**Endocannabinoids and related lipids in right-lung bronchoalveolar lavage fluid of healthy rhesus macaques after 12 days of inhaled placebo**

Healthy rhesus monkeys in the control arm of an inhaled-statin study breathed a placebo aerosol for 12 days. Right-lung lavage fluid taken on day 12 was measured for endocannabinoid-type lipids: monoacylglycerols such as 2-arachidonoylglycerol and N-acylethanolamines such as anandamide, oleoylethanolamide and stearoylethanolamide.

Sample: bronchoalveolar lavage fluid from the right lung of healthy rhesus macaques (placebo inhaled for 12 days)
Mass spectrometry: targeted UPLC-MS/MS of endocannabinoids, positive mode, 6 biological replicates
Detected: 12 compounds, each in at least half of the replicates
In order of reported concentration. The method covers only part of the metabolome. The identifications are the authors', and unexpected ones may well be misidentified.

1. MG 18:2
2. MG 18:1
3. NAE 18:0
4. MG 20:4
5. NAE 18:1
6. NAE 18:2
7. NAE 22:6
8. NAGly 18:1
9. NAE 20:4
10. NAE 22:4
11. NAE 20:3
12. NAE 18:3; detected in 3 of 6

Monoacylglycerols carrying linoleate, oleate and arachidonate make up most of the signal, with N-stearoylethanolamine the leading ethanolamide. Unsaturated ethanolamides, including anandamide, are present at much lower levels.